Effect of the TMED inhibitor AGN192403 on activated mouse OT-I CD8 T cells

Cultured OT-I/Cas9 mouse CD8 T cells were restimulated with anti-CD3 for 24 hours while exposed to 100 µM AGN192403 (also called BRD4780) or vehicle. AGN192403 binds proteins of the TMED (p24) family, which act as cargo receptors for transport between the endoplasmic reticulum and the Golgi, and promotes their lysosomal degradation. The study links TMED proteins, especially TMED10, to surface levels of the checkpoint receptor PD-1.

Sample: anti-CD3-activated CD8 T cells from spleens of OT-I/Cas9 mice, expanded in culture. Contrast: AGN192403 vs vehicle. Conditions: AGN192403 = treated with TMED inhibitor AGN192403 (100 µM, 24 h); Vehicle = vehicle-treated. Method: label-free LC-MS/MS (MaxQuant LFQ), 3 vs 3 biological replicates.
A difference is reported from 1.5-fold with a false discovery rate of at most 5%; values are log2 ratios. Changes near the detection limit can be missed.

Of 3090 proteins tested, 18 were higher and 18 lower in “AGN192403” than in “Vehicle”.

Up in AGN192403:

| gene name | accession | log2 fold change | consistent replicates |
| --- | --- | --- | --- |
| Cyb5r1 | Q9DB73 | +1.3 | 3/3 |
| Cth | Q8VCN5 | +1.0 | 3/3 |
| Sec23a | Q01405 | +0.9 | 3/3 |
| Pck2 | Q8BH04 | +0.9 | 3/3 |
| Uba52/Ubb/Ubc | P62984 | +0.9 | 3/3 |
| Ufl1 | Q8CCJ3 | +0.8 | 3/3 |
| Q9CRC3 | Q9CRC3 | +0.8 | 3/3 |
| Sqstm1 | Q64337 | +0.8 | 3/3 |
| Slc39a7 | Q31125 | +0.8 | 3/3 |
| Pycr1 | Q922W5 | +0.8 | 3/3 |
| Xcl1 | P47993 | +0.7 | 3/3 |
| Psph | Q99LS3 | +0.7 | 3/3 |
| B2m | P01887 | +0.7 | 3/3 |
| Ifng | P01580 | +0.7 | 3/3 |
| Fntb | Q8K2I1 | +0.7 | 2/2 |
| Prrc1 | Q3UPH1 | +0.6 | 3/3 |
| Idh1 | O88844 | +0.6 | 3/3 |
| Arfgap1 | Q9EPJ9 | +0.6 | 3/3 |

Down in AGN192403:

| gene name | accession | log2 fold change | consistent replicates |
| --- | --- | --- | --- |
| Erap1 | Q9EQH2 | -3.8 | 3/3 |
| Lman2 | Q9DBH5 | -2.8 | 2/2 |
| Tmed10 | Q9D1D4 | -2.5 | 3/3 |
| Ppib | P24369 | -1.6 | 3/3 |
| Tmed9 | Q99KF1 | -1.6 | 3/3 |
| Golga2 | Q921M4 | -1.6 | 3/3 |
| Crabp2 | P22935 | -1.3 | 3/3 |
| Kif22 | Q3V300 | -0.9 | 3/3 |
| Batf/Mns1 | O35284 | -0.9 | 2/2 |
| Tnfrsf4 | P47741 | -0.8 | 3/3 |
| Itgb1 | P09055 | -0.7 | 3/3 |
| Kif11 | Q6P9P6 | -0.7 | 3/3 |
| Hmmr | Q00547 | -0.6 | 3/3 |
| Kpna2 | P52293 | -0.6 | 3/3 |
| Cd6 | Q61003 | -0.6 | 3/3 |
| Ctsz | Q9WUU7 | -0.6 | 3/3 |
| Top2a | Q01320 | -0.6 | 3/3 |
| Tpx2 | A2APB8 | -0.6 | 3/3 |

TMED10, TMED9 and the related ER–Golgi cargo receptor LMAN2 (VIP36) fall with treatment, along with the ER proteins ERAP1 and cyclophilin B and the Golgi tether GM130 (Golga2), consistent with disrupted early secretory trafficking. Amino-acid synthesis enzymes often induced by the integrated stress response (Cth, Psph, Pycr1), the stress-inducible enzyme Pck2 and SQSTM1 rise, as do interferon gamma and lymphotactin. AGN192403 was first described as an imidazoline receptor ligand, so effects unrelated to TMED proteins cannot be excluded.